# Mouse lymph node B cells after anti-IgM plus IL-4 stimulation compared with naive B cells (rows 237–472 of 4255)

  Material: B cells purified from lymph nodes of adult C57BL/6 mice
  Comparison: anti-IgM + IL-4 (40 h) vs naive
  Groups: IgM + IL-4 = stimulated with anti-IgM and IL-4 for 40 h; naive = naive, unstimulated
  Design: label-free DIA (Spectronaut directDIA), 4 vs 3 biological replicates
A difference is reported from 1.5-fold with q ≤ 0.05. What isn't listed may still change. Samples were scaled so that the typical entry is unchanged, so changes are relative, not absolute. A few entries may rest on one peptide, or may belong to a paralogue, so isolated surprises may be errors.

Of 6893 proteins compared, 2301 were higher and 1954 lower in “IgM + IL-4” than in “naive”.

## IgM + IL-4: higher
  Wdhd1, WD repeat and HMG-box DNA-binding protein 1 [16-fold, 4/4 agree]
  Clpb, Mitochondrial disaggregase [16-fold, 4/4 agree]
  Naf1, H/ACA ribonucleoprotein complex non-core subunit NAF1 [16-fold, 4/4 agree]
  Zwint, Outer kinetochore KNL1 complex subunit ZWINT [15-fold, 4/4 agree]
  Slc6a6, Sodium- and chloride-dependent taurine transporter [15-fold, 4/4 agree]
  Inf2, Inverted formin-2 [15-fold, 4/4 agree]
  Irf1, Interferon regulatory factor 1 [15-fold, 4/4 agree]
  Mt2, Metallothionein-2 [15-fold, 4/4 agree]
  Ggnbp2, Gametogenetin-binding protein 2 [15-fold, 4/4 agree]
  Rnf181, E3 ubiquitin-protein ligase RNF181 [14-fold, 4/4 agree]
  Aebp2, Zinc finger protein AEBP2 [14-fold, 4/4 agree]
  Hook1, Protein Hook homolog 1 [13-fold, 4/4 agree]
  Gna14, Guanine nucleotide-binding protein subunit alpha-14 [13-fold, 4/4 agree]
  Minpp1, Multiple inositol polyphosphate phosphatase 1 [13-fold, 4/4 agree]
  Hirip3, HIRA-interacting protein 3 [13-fold, 4/4 agree]
  Sh2d2a, SH2 domain-containing protein 2A [13-fold, 4/4 agree]
  Grn, Progranulin [13-fold, 4/4 agree]
  Coq8b, Atypical kinase COQ8B, mitochondrial [13-fold, 4/4 agree]
  Edrf1, Erythroid differentiation-related factor 1 [13-fold, 4/4 agree]
  Tfap4, Q9Activator protein 4 [13-fold, 4/4 agree]
  Stard4, StAR-related lipid transfer protein 4 [13-fold, 4/4 agree]
  Bsg, Basigin [13-fold, 4/4 agree]
  Pros1, Vitamin K-dependent protein S [13-fold, 4/4 agree]
  Rnf168, E3 ubiquitin-protein ligase RNF168 [13-fold, 4/4 agree]
  Mindy3, Ubiquitin carboxyl-terminal hydrolase MINDY-3 [13-fold, 4/4 agree]
  Scd2, Stearoyl-CoA desaturase 2 [12-fold, 4/4 agree]
  Etv6, Transcription factor ETV6 [12-fold, 4/4 agree]
  Optn, Optineurin [12-fold, 4/4 agree]
  Stmn1, Stathmin [12-fold, 4/4 agree]
  Slc37a2, Glucose-6-phosphate exchanger SLC37A2 [12-fold, 4/4 agree]
  Cdca7, Cell division cycle-associated protein 7 [12-fold, 4/4 agree]
  Fpgs, Folylpolyglutamate synthase, mitochondrial [12-fold, 4/4 agree]
  Zbtb38, Q3CtBP-interacting BTB zinc finger protein [12-fold, 4/4 agree]
  Nkrf, NF-kappa-B-repressing factor [12-fold, 4/4 agree]
  Tarbp1, tRNA (guanosine(18)-2'-O)-methyltransferase TARBP1 [12-fold, 4/4 agree]
  Ttf2, Transcription termination factor 2 [12-fold, 4/4 agree]
  Mtatp6, ATP synthase F(0) complex subunit a [12-fold, 4/4 agree]
  Vhl, von Hippel-Lindau disease tumor suppressor [11-fold, 4/4 agree]
  Mif, Macrophage migration inhibitory factor [11-fold, 4/4 agree]
  Cbfa2t3, Protein CBFA2T3 [11-fold, 4/4 agree]
  Znrd2, Protein ZNRD2 [11-fold, 4/4 agree]
  Cox10, Protoheme IX farnesyltransferase, mitochondrial [11-fold, 4/4 agree]
  Fmnl3, Formin-like protein 3 [11-fold, 4/4 agree]
  Cdk4, Cyclin-dependent kinase 4 [11-fold, 4/4 agree]
  Pak4, Serine/threonine-protein kinase PAK 4 [11-fold, 4/4 agree]
  Slc7a5, Large neutral amino acids transporter small subunit 1 [10-fold, 4/4 agree]
  Dpcd, Protein DPCD [10-fold, 4/4 agree]
  Baiap2, BAR/IMD domain-containing adapter protein 2 [10-fold, 4/4 agree]
  Pola1, DNA polymerase alpha catalytic subunit [10-fold, 4/4 agree]
  Sil1, Nucleotide exchange factor SIL1 [10-fold, 4/4 agree]
  Prrc2b, Protein PRRC2B [10-fold, 4/4 agree]
  Slc2a6, Solute carrier family 2, facilitated glucose transporter member 6 [10-fold, 4/4 agree]
  Tmed3, Transmembrane emp24 domain-containing protein 3 [10-fold, 4/4 agree]
  Gemin6, Gem-associated protein 6 [10-fold, 4/4 agree]
  Clec2i, C-type lectin domain family 2 member I [9.9-fold, 4/4 agree]
  Pkib, cAMP-dependent protein kinase inhibitor beta [9.7-fold, 4/4 agree]
  Tti2, TELO2-interacting protein 2 [9.7-fold, 4/4 agree]
  Prim2, DNA primase large subunit [9.7-fold, 4/4 agree]
  Cenpi, Centromere protein I [9.3-fold, 4/4 agree]
  Tubal3, Tubulin alpha chain-like 3 [9-fold, 4/4 agree]
  Niban3, D3Niban apoptosis regulator 3 [9-fold, 4/4 agree]
  Cmss1, Protein CMSS1 [8.9-fold, 4/4 agree]
  Ssr2, Translocon-associated protein subunit beta [8.9-fold, 2/2 agree]
  Zcchc9, Zinc finger CCHC domain-containing protein 9 [8.9-fold, 4/4 agree]
  Tgtp2/Tgtp1, T-cell-specific guanine nucleotide triphosphate-binding protein 2 [8.9-fold, 4/4 agree]
  Rrp1b, Ribosomal RNA processing protein 1 homolog B [8.8-fold, 4/4 agree]
  Pcna, Proliferating cell nuclear antigen [8.8-fold, 4/4 agree]
  Mvd, Diphosphomevalonate decarboxylase [8.6-fold, 4/4 agree]
  Zc3h12c, Probable ribonuclease ZC3H12C [8.5-fold, 4/4 agree]
  Fkbpl, FK506-binding protein-like [8.4-fold, 4/4 agree]

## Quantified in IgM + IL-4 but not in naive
  Pask, PAS domain-containing serine/threonine-protein kinase [4/4 replicates]
  Ifitm2, Interferon-induced transmembrane protein 2 [4/4 replicates]
  Slc19a1, Reduced folate transporter [4/4 replicates]
  Fancd2, Fanconi anemia group D2 protein homolog [4/4 replicates]
  Ccnb1, G2/mitotic-specific cyclin-B1 [4/4 replicates]
  Ube2c, Ubiquitin-conjugating enzyme E2 C [4/4 replicates]
  Ndc80, Kinetochore protein NDC80 homolog [4/4 replicates]
  Nrp2, Neuropilin-2 [4/4 replicates]
  Fdft1, Squalene synthase [4/4 replicates]
  Spdl1, Protein Spindly [4/4 replicates]
  Melk, Maternal embryonic leucine zipper kinase [4/4 replicates]
  Cdc45, Cell division control protein 45 homolog [4/4 replicates]
  Mcm8, DNA helicase MCM8 [4/4 replicates]
  Lcmt2, tRNA wybutosine-synthesizing protein 4 [4/4 replicates]
  Obi1, ORC ubiquitin ligase 1 [4/4 replicates]
  Abcb1b, ATP-dependent translocase ABCB1 [4/4 replicates]
  Ccl4, C-C motif chemokine 4 [4/4 replicates]
  Brca1, Breast cancer type 1 susceptibility protein homolog [4/4 replicates]
  Cish, Cytokine-inducible SH2-containing protein [4/4 replicates]
  Prc1, Protein regulator of cytokinesis 1 [4/4 replicates]
  Brip1, Fanconi anemia group J protein homolog [4/4 replicates]
  Fignl1, Fidgetin-like protein 1 [4/4 replicates]
  Stau2, Double-stranded RNA-binding protein Staufen homolog 2 [4/4 replicates]
  Map2, Microtubule-associated protein 2 [4/4 replicates]
  Ldlr, Low-density lipoprotein receptor [4/4 replicates]
  Ankrd52, Serine/threonine-protein phosphatase 6 regulatory ankyrin repeat subunit C [4/4 replicates]
  Sirpa, Tyrosine-protein phosphatase non-receptor type substrate 1 [4/4 replicates]
  Gins4, DNA replication complex GINS protein SLD5 [4/4 replicates]
  Glce, D-glucuronyl C5-epimerase [4/4 replicates]
  Arhgap11a, Rho GTPase-activating protein 11A [4/4 replicates]
  Hjurp, Holliday junction recognition protein [4/4 replicates]
  Hmmr, Hyaluronan mediated motility receptor [4/4 replicates]
  Tk1, Thymidine kinase, cytosolic [4/4 replicates]
  Rad51, DNA repair protein RAD51 homolog 1 [4/4 replicates]
  Ttk, Dual specificity protein kinase TTK [4/4 replicates]
  Tstd2, Thiosulfate sulfurtransferase/rhodanese-like domain-containing protein 2 [4/4 replicates]
  Gins3, DNA replication complex GINS protein PSF3 [4/4 replicates]
  Ahr, Aryl hydrocarbon receptor [4/4 replicates]
  Espl1, Separin [4/4 replicates]
  Tjp2, Tight junction protein 2 [4/4 replicates]
  Diaph3, Protein diaphanous homolog 3 [4/4 replicates]
  Phlpp1, PH domain leucine-rich repeat-containing protein phosphatase 1 [4/4 replicates]
  Fmnl2, Formin-like protein 2 [4/4 replicates]
  Ncaph2, Condensin-2 complex subunit H2 [4/4 replicates]
  Cenpe, Centromere-associated protein E [4/4 replicates]
  Rrn3, RNA polymerase I-specific transcription initiation factor RRN3 [4/4 replicates]
  Ckb, Creatine kinase B-type [4/4 replicates]
  Mllt10, Protein AF-10 [4/4 replicates]
  Tet2, Methylcytosine dioxygenase TET2 [4/4 replicates]
  Gng12, Guanine nucleotide-binding protein G(I)/G(S)/G(O) subunit gamma-12 [4/4 replicates]
  Arhgap5, Rho GTPase-activating protein 5 [4/4 replicates]
  Rad54l, DNA repair and recombination protein RAD54-like [4/4 replicates]
  Znhit6, Box C/D snoRNA protein 1 [4/4 replicates]
  Dhrs13, Dehydrogenase/reductase SDR family member 13 [4/4 replicates]
  DSCC1, Sister chromatid cohesion protein DCC1 [4/4 replicates]
  Cdca5, Sororin [4/4 replicates]
  Mms22l, Protein MMS22-like [4/4 replicates]
  Ung, Uracil-DNA glycosylase [4/4 replicates]
  Hivep3, Transcription factor HIVEP3 [4/4 replicates]
  Orc6, Origin recognition complex subunit 6 [4/4 replicates]
  Cdc20, Cell division cycle protein 20 homolog [4/4 replicates]
  Dot1l, Q6Histone-lysine N-methyltransferase, H3 lysine-79 specific [4/4 replicates]
  Spc24, Kinetochore protein Spc24 [4/4 replicates]
  Pdcd1, Programmed cell death protein 1 [4/4 replicates]
  Kdm6b, Lysine-specific demethylase 6B [4/4 replicates]
  Mpeg1, Macrophage-expressed gene 1 protein [4/4 replicates]
  Il12rb1, Interleukin-12 receptor subunit beta-1 [4/4 replicates]
  Ckap2, Cytoskeleton-associated protein 2 [4/4 replicates]
  Ckap2l, Cytoskeleton-associated protein 2-like [4/4 replicates]
  Nuf2, Kinetochore protein Nuf2 [4/4 replicates]

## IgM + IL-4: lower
  Endod1, Endonuclease domain-containing 1 protein [14-fold, 2/2 agree]
  Grk4, G protein-coupled receptor kinase 4 [13-fold, 2/2 agree]
  Dsp, Desmoplakin [13-fold, 4/4 agree]
  Neil1, Endonuclease 8-like 1 [13-fold, 4/4 agree]
  Them4, Acyl-coenzyme A thioesterase THEM4 [13-fold, 4/4 agree]
  Mast4, Microtubule-associated serine/threonine-protein kinase 4 [13-fold, 3/3 agree]
  Gimap7, Q8GTPase, IMAP family member 7 [12-fold, 4/4 agree]
  Pik3cg, Phosphatidylinositol 4,5-bisphosphate 3-kinase catalytic subunit gamma isoform [12-fold, 4/4 agree]
  Rgs14, Regulator of G-protein signaling 14 [12-fold, 4/4 agree]
  Pgap1, GPI inositol-deacylase [12-fold, 4/4 agree]
  Tec, Tyrosine-protein kinase Tec [12-fold, 4/4 agree]
  Plcb2, 1-phosphatidylinositol 4,5-bisphosphate phosphodiesterase beta-2 [12-fold, 4/4 agree]
  Srpk3, SRSF protein kinase 3 [12-fold, 4/4 agree]
  Stard10, START domain-containing protein 10 [12-fold, 4/4 agree]
  Rgl2, Ral guanine nucleotide dissociation stimulator-like 2 [12-fold, 4/4 agree]
  Mapk12, Mitogen-activated protein kinase 12 [12-fold, 2/2 agree]
  Igf2, Insulin-like growth factor 2 [12-fold, 4/4 agree]
  Ap1s2, AP-1 complex subunit sigma-2 [12-fold, 4/4 agree]
  Pctp, Phosphatidylcholine transfer protein [11-fold, 4/4 agree]
  Naga, Alpha-N-acetylgalactosaminidase [11-fold, 4/4 agree]
  Slc28a2, Sodium/nucleoside cotransporter 2 [11-fold, 4/4 agree]
  Efr3a, Protein EFR3 homolog A [11-fold, 4/4 agree]
  Sgk3, Serine/threonine-protein kinase Sgk3 [11-fold, 4/4 agree]
  Calhm2, Calcium homeostasis modulator protein 2 [11-fold, 4/4 agree]
  Mob1a, MOB kinase activator 1A [11-fold, 3/3 agree]
  Fmo5, Flavin-containing monooxygenase 5 [11-fold, 2/2 agree]
  Cd38, ADP-ribosyl cyclase/cyclic ADP-ribose hydrolase 1 [11-fold, 4/4 agree]
  Serpinc1, Antithrombin-III [11-fold, 4/4 agree]
  Ganc, Neutral alpha-glucosidase C [11-fold, 4/4 agree]
  Dipk1a, Divergent protein kinase domain 1A [11-fold, 3/3 agree]
  Cmah, Cytidine monophosphate-N-acetylneuraminic acid hydroxylase [10-fold, 4/4 agree]
  Rdh12, Retinol dehydrogenase 12 [10-fold, 4/4 agree]
  Nek3, Serine/threonine-protein kinase Nek3 [10-fold, 4/4 agree]
  Cbx7, Chromobox protein homolog 7 [10-fold, 4/4 agree]
  Fgr, Tyrosine-protein kinase Fgr [10-fold, 4/4 agree]
  Ripor2, Rho family-interacting cell polarization regulator 2 [9.9-fold, 4/4 agree]
  Ceacam1, Cell adhesion molecule CEACAM1 [9.9-fold, 4/4 agree]
  Abr, Active breakpoint cluster region-related protein [9.9-fold, 4/4 agree]
  Tdrd7, Tudor domain-containing protein 7 [9.9-fold, 4/4 agree]
  Cbr3, Carbonyl reductase [NADPH] 3 [9.9-fold, 4/4 agree]
  Il16, Pro-interleukin-16 [9.8-fold, 4/4 agree]
  Myadm, Myeloid-associated differentiation marker [9.8-fold, 4/4 agree]
  Jmjd7, Bifunctional peptidase and (3S)-lysyl hydroxylase Jmjd7 [9.8-fold, 4/4 agree]
  Cep164, Centrosomal protein of 164 kDa [9.7-fold, 2/2 agree]
  P01796, Ig heavy chain V-III region A4 [9.7-fold, 4/4 agree]
  A2m, Alpha-2-macroglobulin-P [9.6-fold, 4/4 agree]
  Serpinb1a, Leukocyte elastase inhibitor A [9.4-fold, 4/4 agree]
  H2bc21, Histone H2B type 2-E [9.4-fold, 4/4 agree]
  Cutc, Copper homeostasis protein cutC homolog [9.4-fold, 4/4 agree]
  Acss1, Acetyl-coenzyme A synthetase 2-like, mitochondrial [9.4-fold, 4/4 agree]
  Tmem143, Transmembrane protein 143 [9.3-fold, 2/2 agree]
  Cpt1a, Carnitine O-palmitoyltransferase 1, liver isoform [9.2-fold, 4/4 agree]
  Fbln1, Fibulin-1 [9.1-fold, 4/4 agree]
  Lmna, Prelamin-A/C [9-fold, 4/4 agree]
  Dennd1c, DENN domain-containing protein 1C [8.9-fold, 4/4 agree]
  Mecp2, Methyl-CpG-binding protein 2 [8.9-fold, 4/4 agree]
  Mapk11, Mitogen-activated protein kinase 11 [8.9-fold, 4/4 agree]
  Rin3, Ras and Rab interactor 3 [8.8-fold, 4/4 agree]
  Cmpk2, UMP-CMP kinase 2, mitochondrial [8.8-fold, 4/4 agree]
  Arrb1, Beta-arrestin-1 [8.7-fold, 4/4 agree]
  Pecam1, Platelet endothelial cell adhesion molecule [8.6-fold, 4/4 agree]
  Rigi, Antiviral innate immune response receptor RIG-I [8.6-fold, 4/4 agree]
  Ublcp1, Ubiquitin-like domain-containing CTD phosphatase 1 [8.5-fold, 4/4 agree]
  Ppm1m, Protein phosphatase 1M [8.5-fold, 4/4 agree]
  Det1, DET1 homolog [8.4-fold, 2/2 agree]
  Itprip, Inositol 1,4,5-trisphosphate receptor-interacting protein [8.4-fold, 4/4 agree]
  H1-1, Histone H1.1 [8.4-fold, 4/4 agree]
  Eml3, Echinoderm microtubule-associated protein-like 3 [8.4-fold, 4/4 agree]
  Pitpnc1, Cytoplasmic phosphatidylinositol transfer protein 1 [8.4-fold, 2/2 agree]
  Kctd12, BTB/POZ domain-containing protein KCTD12 [8.4-fold, 4/4 agree]

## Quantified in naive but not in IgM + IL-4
  Klhl42, Kelch-like protein 42 [3/3 replicates]
  Crebrf, CREB3 regulatory factor [3/3 replicates]
  Kctd8, BTB/POZ domain-containing protein KCTD8 [3/3 replicates]
  Antxr2, Anthrax toxin receptor 2 [3/3 replicates]
  Efemp1, EGF-containing fibulin-like extracellular matrix protein 1 [3/3 replicates]
  P18524, Ig heavy chain V region RF [3/3 replicates]
  P18525, Ig heavy chain V region 5-84 [3/3 replicates]
  Cd55b, Complement decay-accelerating factor transmembrane isoform [3/3 replicates]
  Sbk1, Serine/threonine-protein kinase SBK1 [3/3 replicates]
  Ighv1-84, Immunoglobulin heavy variable 1-84 [3/3 replicates]
  Slfn1, Schlafen family member 1 [3/3 replicates]
  Zc3h6, Zinc finger CCCH domain-containing protein 6 [3/3 replicates]
  Tfdp2, Transcription factor Dp-2 [3/3 replicates]
  Sfxn5, Sideroflexin-5 [3/3 replicates]
  Pirb, Paired immunoglobulin-like receptor B [3/3 replicates]
  Tchp, Trichoplein keratin filament-binding protein [3/3 replicates]
  Arhgap6, Rho GTPase-activating protein 6 [3/3 replicates]
  Gpr174, Probable G-protein coupled receptor 174 [3/3 replicates]
  Eml6, Echinoderm microtubule-associated protein-like 6 [3/3 replicates]
  C8b, Complement component C8 beta chain [3/3 replicates]
  Chst10, Carbohydrate sulfotransferase 10 [3/3 replicates]
  Pof1b, Protein POF1B [3/3 replicates]
  Rit1, GTP-binding protein Rit1 [3/3 replicates]
  Klc3, Kinesin light chain 3 [3/3 replicates]
  H2ac1, Q8Histone H2A [3/3 replicates]
  Naif1, Nuclear apoptosis-inducing factor 1 [3/3 replicates]